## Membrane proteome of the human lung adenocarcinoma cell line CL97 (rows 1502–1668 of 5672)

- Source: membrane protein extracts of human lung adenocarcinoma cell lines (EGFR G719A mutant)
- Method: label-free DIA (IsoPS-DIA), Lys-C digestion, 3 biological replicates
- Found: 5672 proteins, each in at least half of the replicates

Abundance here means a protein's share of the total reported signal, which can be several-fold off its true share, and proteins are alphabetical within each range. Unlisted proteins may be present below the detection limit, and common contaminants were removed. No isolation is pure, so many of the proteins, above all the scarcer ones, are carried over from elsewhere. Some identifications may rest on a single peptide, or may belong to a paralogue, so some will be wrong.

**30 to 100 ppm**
ATP-binding cassette sub-family B member 10, mitochondrial (ABCB10) [Q9NRK6]: usual location: mitochondrion; ATP-binding cassette sub-family E member 1 (ABCE1) [P61221]: usual location: cytoplasm and mitochondrion; Acyl-CoA dehydrogenase family member 11 (ACAD11) [Q709F0]: usual location: peroxisome and mitochondrion; Medium-chain specific acyl-CoA dehydrogenase, mitochondrial (ACADM) [P11310]: usual location: mitochondrion; Acyl-coenzyme A thioesterase 13 (ACOT13) [Q9NPJ3]: usual location: cytoplasm and cytosol; Lysosomal acid phosphatase (ACP2) [P11117]: usual location: lysosome; Adenosine receptor A1 (ADORA1) [P30542]: usual location: cell membrane; ADP-dependent glucokinase (ADPGK) [Q9BRR6]: usual location: secreted; Afadin (AFDN) [P55196]: usual location: cell junction and adherens junction; Axin interactor, dorsalization-associated protein (AIDA) [Q96BJ3]; Adenylate kinase isoenzyme 1 (AK1) [P00568]: usual location: cytoplasm; Alpha-aminoadipic semialdehyde dehydrogenase (ALDH7A1) [P49419]: usual location: cytoplasm and cytosol; Alpha-1,2-mannosyltransferase ALG9 (ALG9) [Q9H6U8]: usual location: endoplasmic reticulum; AP-1 complex subunit gamma-1 (AP1G1) [O43747]: usual location: Golgi and cytoplasmic vesicle; AP-3 complex subunit beta-1 (AP3B1) [O00203]: usual location: cytoplasmic vesicle and clathrin-coated vesicle membrane; AP-3 complex subunit delta-1 (AP3D1) [O14617]: usual location: cytoplasm and Golgi; ADP-ribosylation factor-like protein 13B (ARL13B) [Q3SXY8]: usual location: cell projection and cilium membrane; Actin-related protein 2/3 complex subunit 1B (ARPC1B) [O15143]: usual location: cytoplasm and cytoskeleton; Protein ARV1 (ARV1) [Q9H2C2]: usual location: endoplasmic reticulum; V-type proton ATPase subunit C 1 (ATP6V1C1) [P21283]: usual location: cytoplasmic vesicle and secretory vesicle; B-cell receptor-associated protein 29 (BCAP29) [Q9UHQ4]: usual location: endoplasmic reticulum; Calpain-2 catalytic subunit (CAPN2) [P17655]: usual location: cytoplasm and cell membrane; Caveolae-associated protein 1 (CAVIN1) [Q6NZI2]: usual location: membrane and caveola; Coiled-coil domain-containing protein 86 (CCDC86) [Q9H6F5]: usual location: nucleus and chromosome.
Coiled-coil domain-containing protein 93 (CCDC93) [Q567U6]: usual location: early endosome; CD99 antigen-like protein 2 (CD99L2) [Q8TCZ2]: usual location: cell membrane and cell junction; Carbohydrate sulfotransferase 12 (CHST12) [Q9NRB3]: usual location: Golgi; Carbohydrate sulfotransferase 14 (CHST14) [Q8NCH0]: usual location: Golgi; cTAGE family member 9 (CTAGE9) [A4FU28]: usual location: membrane; Probable ATP-dependent RNA helicase DDX10 (DDX10) [Q13206]: usual location: cytoplasm and nucleus; ATP-dependent RNA helicase DDX18 (DDX18) [Q9NVP1]: usual location: nucleus and nucleolus; Probable ATP-dependent RNA helicase DDX6 (DDX6) [P26196]: usual location: cytoplasm and p-body; 2,4-dienoyl-CoA reductase [(3E)-enoyl-CoA-producing], mitochondrial (DECR1) [Q16698]: usual location: mitochondrion; Sphingolipid delta(4)-desaturase DES1 (DEGS1) [O15121]: usual location: mitochondrion and endoplasmic reticulum; Dimethyladenosine transferase (DIMT1) [Q9UNQ2]: usual location: nucleus and nucleoplasm; Dihydropyrimidinase-related protein 2 (DPYSL2) [Q16555]: usual location: cytoplasm and cytosol; Protein EFR3 homolog B (EFR3B) [Q9Y2G0]: usual location: cell membrane and cytoplasm; EH domain-containing protein 2 (EHD2) [Q9NZN4]: usual location: cell membrane and membrane; Emerin (EMD) [P50402]: usual location: nucleus; Band 4.1-like protein 2 (EPB41L2) [O43491]: usual location: cytoplasm and cytoskeleton; Ephrin type-B receptor 4 (EPHB4) [P54760]: usual location: cell membrane; Electron transfer flavoprotein-ubiquinone oxidoreductase, mitochondrial (ETFDH) [Q16134]: usual location: mitochondrion; Exocyst complex component 7 (EXOC7) [Q9UPT5]: usual location: cytoplasm and cytosol; Fatty acid synthase (FASN) [P49327]: usual location: cytoplasm and melanosome; Ribitol-5-phosphate transferase FKTN (FKTN) [O75072]: usual location: Golgi and cytoplasm; Trifunctional purine biosynthetic protein adenosine-3 (GART) [P22102]; D-glucuronyl C5-epimerase (GLCE) [O94923]: usual location: Golgi; GMP synthase [glutamine-hydrolyzing] (GMPS) [P49915]: usual location: cytoplasm and cytosol.
Golgi pH regulator A (GPR89A/GPR89B) [B7ZAQ6]: usual location: Golgi; Gelsolin (GSN) [P06396]: usual location: cytoplasm and cytoskeleton; Glutathione S-transferase omega-1 (GSTO1) [P78417]: usual location: cytoplasm and cytosol; Glucoside xylosyltransferase 1 (GXYLT1) [Q4G148]: usual location: membrane; HLA class II histocompatibility antigen, DM alpha chain (HLA-DMA) [P28067]: usual location: late endosome membrane and lysosome; Hippocalcin-like protein 1 (HPCAL1) [P37235]: usual location: membrane; Inactive hydroxysteroid dehydrogenase-like protein 1 (HSDL1) [Q3SXM5]: usual location: mitochondrion; Heat shock protein 105 kDa (HSPH1) [Q92598]: usual location: cytoplasm; 17S U2 SnRNP complex component HTATSF1 (HTATSF1) [O43719]: usual location: nucleus and chromosome; Immediate early response 3-interacting protein 1 (IER3IP1) [Q9Y5U9]: usual location: endoplasmic reticulum; Insulin-like growth factor 2 mRNA-binding protein 3 (IGF2BP3) [O00425]: usual location: nucleus and cytoplasm; Phosphatidylinositol 3,4,5-trisphosphate 5-phosphatase 2 (INPPL1) [O15357]: usual location: cytoplasm and cytosol; IST1 homolog (IST1) [P53990]: usual location: cytoplasmic vesicle and cytoplasm; Kin of IRRE-like protein 1 (KIRREL1) [Q96J84]: usual location: cell membrane; Kynureninase (KYNU) [Q16719]: usual location: cytoplasm and cytosol; Cytosol aminopeptidase (LAP3) [P28838]: usual location: cytoplasm; Leucine--tRNA ligase, cytoplasmic (LARS1) [Q9P2J5]: usual location: cytoplasm; LIM domain and actin-binding protein 1 (LIMA1) [Q9UHB6]: usual location: cytoplasm and cell junction; Lon protease homolog, mitochondrial (LONP1) [P36776]: usual location: mitochondrion; Volume-regulated anion channel subunit LRRC8C (LRRC8C) [Q8TDW0]: usual location: cell membrane and endoplasmic reticulum; Putative RNA-binding protein Luc7-like 2 (LUC7L2) [Q9Y383]: usual location: nucleus and nucleoplasm; Acyl-protein thioesterase 1 (LYPLA1) [O75608]: usual location: cytoplasm and cell membrane; Methylcrotonoyl-CoA carboxylase beta chain, mitochondrial (MCCC2) [Q9HCC0]: usual location: mitochondrion; Calcium uniporter regulatory subunit MCUb, mitochondrial (MCUB) [Q9NWR8]: usual location: mitochondrion.
Malate dehydrogenase, cytoplasmic (MDH1) [P40925]: usual location: cytoplasm and cytosol; Alpha-1,6-mannosyl-glycoprotein 2-beta-N-acetylglucosaminyltransferase (MGAT2) [Q10469]: usual location: Golgi; [F-actin]-monooxygenase MICAL2 (MICAL2) [O94851]: usual location: nucleus and cytoplasm; Methylmalonyl-CoA mutase, mitochondrial (MMUT) [P22033]: usual location: mitochondrion and cytoplasm; 55 kDa erythrocyte membrane protein (MPP1) [Q00013]: usual location: cell membrane and cell projection; Large ribosomal subunit protein uL15m (MRPL15) [Q9P015]: usual location: mitochondrion; Large ribosomal subunit protein mL43 (MRPL43) [Q8N983]: usual location: mitochondrion; Small ribosomal subunit protein mS22 (MRPS22) [P82650]: usual location: mitochondrion; Unconventional myosin-XVIIIa (MYO18A) [Q92614]: usual location: Golgi and cytoplasm; N-alpha-acetyltransferase 15, NatA auxiliary subunit (NAA15) [Q9BXJ9]: usual location: cytoplasm and nucleus; Alpha-soluble NSF attachment protein (NAPA) [P54920]: usual location: cell membrane; NADH dehydrogenase [ubiquinone] iron-sulfur protein 2, mitochondrial (NDUFS2) [O75306]: usual location: mitochondrion; Protein Niban 1 (NIBAN1) [Q9BZQ8]: usual location: cytoplasm and membrane; Puromycin-sensitive aminopeptidase (NPEPPS) [P55786]: usual location: cytoplasm and cytosol; NAD(P)H dehydrogenase [quinone] 1 (NQO1) [P15559]: usual location: cytoplasm and cytosol; Serine/threonine-protein kinase OSR1 (OXSR1) [O95747]: usual location: cytoplasm; Prolyl 3-hydroxylase 1 (P3H1) [Q32P28]: usual location: endoplasmic reticulum and secreted; Platelet-activating factor acetylhydrolase IB subunit alpha2 (PAFAH1B2) [P68402]: usual location: cytoplasm; Alpha-parvin (PARVA) [Q9NVD7]: usual location: cell junction and focal adhesion; Programmed cell death protein 6 (PDCD6) [O75340]: usual location: endoplasmic reticulum and cytoplasmic vesicle; High affinity cAMP-specific and IBMX-insensitive 3',5'-cyclic phosphodiesterase 8A (PDE8A) [O60658]; D-3-phosphoglycerate dehydrogenase (PHGDH) [O43175]; Phosphatidylinositol transfer protein beta isoform (PITPNB) [P48739]: usual location: Golgi and endoplasmic reticulum; Serine/threonine-protein kinase N1 (PKN1) [Q16512]: usual location: cytoplasm and nucleus.
Procollagen-lysine,2-oxoglutarate 5-dioxygenase 1 (PLOD1) [Q02809]: usual location: rough endoplasmic reticulum membrane; Serine/threonine-protein phosphatase PP1-alpha catalytic subunit (PPP1CA) [P62136]: usual location: cytoplasm and nucleus; Peroxiredoxin-4 (PRDX4) [Q13162]: usual location: cytoplasm and endoplasmic reticulum; Peroxiredoxin-6 (PRDX6) [P30041]: usual location: cytoplasm and lysosome; Ribose-phosphate pyrophosphokinase 1 (PRPS1) [P60891]; Proteasome subunit alpha type-1 (PSMA1) [P25786]: usual location: cytoplasm and nucleus; Proteasome subunit beta type-1 (PSMB1) [P20618]: usual location: cytoplasm and nucleus; 26S proteasome non-ATPase regulatory subunit 11 (PSMD11) [O00231]: usual location: nucleus and cytoplasm; 26S proteasome non-ATPase regulatory subunit 12 (PSMD12) [O00232]; Poly(U)-binding-splicing factor PUF60 (PUF60) [Q9UHX1]: usual location: nucleus; Ras-related protein Rab-24 (RAB24) [Q969Q5]: usual location: cytoplasm and cytosol; UV excision repair protein RAD23 homolog B (RAD23B) [P54727]: usual location: nucleus and cytoplasm; Ran-specific GTPase-activating protein (RANBP1) [P43487]; RNA-binding protein 43 (RBM43) [Q6ZSC3]; Receptor expression-enhancing protein 3 (REEP3) [Q6NUK4]: usual location: endoplasmic reticulum; Rho-related GTP-binding protein RhoF (RHOF) [Q9HBH0]: usual location: cell membrane and cytoplasm; Rho-related GTP-binding protein RhoU (RHOU) [Q7L0Q8]: usual location: cell membrane and Golgi; Ribitol-5-phosphate xylosyltransferase 1 (RXYLT1) [Q9Y2B1]: usual location: Golgi; Sphingomyelin synthase-related protein 1 (SAMD8) [Q96LT4]: usual location: endoplasmic reticulum; Lathosterol oxidase (SC5D) [O75845]: usual location: endoplasmic reticulum; Sec1 family domain-containing protein 1 (SCFD1) [Q8WVM8]: usual location: cytoplasm and endoplasmic reticulum; Protein transport protein Sec61 subunit alpha isoform 1 (SEC61A1) [P61619]: usual location: endoplasmic reticulum; Protein sel-1 homolog 3 (SEL1L3) [Q68CR1]: usual location: membrane; Septin-6 (SEPTIN6) [Q14141]: usual location: cytoplasm and cytoskeleton.
Stress-associated endoplasmic reticulum protein 2 (SERP2/SERP1) [Q8N6R1]: usual location: membrane and endoplasmic reticulum; Vesicle transport protein SFT2C (SFT2D3) [Q587I9]: usual location: membrane; Sphingosine-1-phosphate phosphatase 1 (SGPP1) [Q9BX95]: usual location: endoplasmic reticulum and cell membrane; Superkiller complex protein 8 (SKIC8) [Q9GZS3]: usual location: nucleus and cytoplasm; Peroxisomal membrane protein PMP34 (SLC25A17) [O43808]: usual location: cytoplasm and peroxisome; Solute carrier family 25 member 32 (SLC25A32) [Q9H2D1]: usual location: mitochondrion; Proton-coupled zinc antiporter SLC30A9, mitochondrial (SLC30A9) [Q6PML9]: usual location: mitochondrion and nucleus; High affinity copper uptake protein 1 (SLC31A1) [O15431]: usual location: cell membrane and early endosome membrane; Solute carrier family 38 member 10 (SLC38A10) [Q9HBR0]: usual location: membrane; Sodium-dependent neutral amino acid transporter SLC6A17 (SLC6A17) [Q9H1V8]: usual location: cytoplasmic vesicle and secretory vesicle; Sodium/hydrogen exchanger 8 (SLC9A8) [Q9Y2E8]: usual location: Golgi and endosome; SWI/SNF-related matrix-associated actin-dependent regulator of chromatin subfamily A member 5 (SMARCA5) [O60264]: usual location: nucleus and chromosome; Structural maintenance of chromosomes protein 4 (SMC4) [Q9NTJ3]: usual location: nucleus and cytoplasm; Superoxide dismutase [Mn], mitochondrial (SOD2) [P04179]: usual location: mitochondrion; C-Jun-amino-terminal kinase-interacting protein 4 (SPAG9) [O60271]: usual location: cytoplasm and perinuclear region; CMP-N-acetylneuraminate-beta-galactosamide-alpha-2,3-sialyltransferase 4 (ST3GAL4) [Q11206]: usual location: Golgi and secreted; Stanniocalcin-1 (STC1) [P52823]: usual location: secreted; Stimulator of interferon genes protein (STING1) [Q86WV6]: usual location: endoplasmic reticulum and cytoplasm; Inactive C-alpha-formylglycine-generating enzyme 2 (SUMF2) [Q8NBJ7]: usual location: endoplasmic reticulum; TAR DNA-binding protein 43 (TARDBP) [Q13148]: usual location: nucleus and cytoplasm; Transducin beta-like protein 3 (TBL3) [Q12788]: usual location: nucleus and nucleolus; Protein TFG (TFG) [Q92734]: usual location: endoplasmic reticulum; Thrombospondin-1 (THBS1) [P07996]: usual location: secreted and cell surface; THO complex subunit 2 (THOC2) [Q8NI27]: usual location: nucleus and cytoplasm.
Mitochondrial import inner membrane translocase subunit TIM50 (TIMM50) [Q3ZCQ8]: usual location: mitochondrion and nucleus; Mitochondrial import inner membrane translocase subunit Tim9 (TIMM9) [Q9Y5J7]: usual location: mitochondrion; TIP41-like protein (TIPRL) [O75663]: usual location: cytoplasm; Transmembrane protein 168 (TMEM168) [Q9H0V1]: usual location: nucleus; Transmembrane protein 245 (TMEM245) [Q9H330]: usual location: membrane; Transmembrane protein 39A (TMEM39A) [Q9NV64]: usual location: endoplasmic reticulum; Lamina-associated polypeptide 2, isoforms beta/gamma (TMPO) [P42167]: usual location: nucleus and cytoplasm; Mitochondrial import receptor subunit TOM7 homolog (TOMM7) [Q9P0U1]: usual location: mitochondrion; Triple QxxK/R motif-containing protein (TRIQK) [Q629K1]: usual location: endoplasmic reticulum; Tetraspanin-4 (TSPAN4) [O14817]: usual location: cell membrane; Ubiquitin-associated protein 2-like (UBAP2L) [Q14157]: usual location: nucleus and chromosome; Ubiquitin carboxyl-terminal hydrolase isozyme L1 (UCHL1) [P09936]: usual location: cytoplasm and endoplasmic reticulum; Ufm1-specific protease 2 (UFSP2) [Q9NUQ7]: usual location: endoplasmic reticulum and cytoplasm; UTP--glucose-1-phosphate uridylyltransferase (UGP2) [Q16851]: usual location: cytoplasm; Vesicle transport protein USE1 (USE1) [Q9NZ43]: usual location: endoplasmic reticulum; Vinculin (VCL) [P18206]: usual location: cell membrane and cell junction; Vacuolar protein sorting-associated protein 4B (VPS4B) [O75351]: usual location: late endosome membrane; Vacuolar protein sorting-associated protein VTA1 homolog (VTA1) [Q9NP79]: usual location: cytoplasm and endosome membrane; Solute carrier family 53 member 1 (XPR1) [Q9UBH6]: usual location: cell membrane; Xyloside xylosyltransferase 1 (XXYLT1) [Q8NBI6]: usual location: endoplasmic reticulum; Protein YIF1A (YIF1A) [O95070]: usual location: endoplasmic reticulum and Golgi; Palmitoyltransferase ZDHHC9 (ZDHHC9) [Q9Y397]: usual location: endoplasmic reticulum and Golgi; Centromere/kinetochore protein zw10 homolog (ZW10) [O43264]: usual location: cytoplasm and endoplasmic reticulum.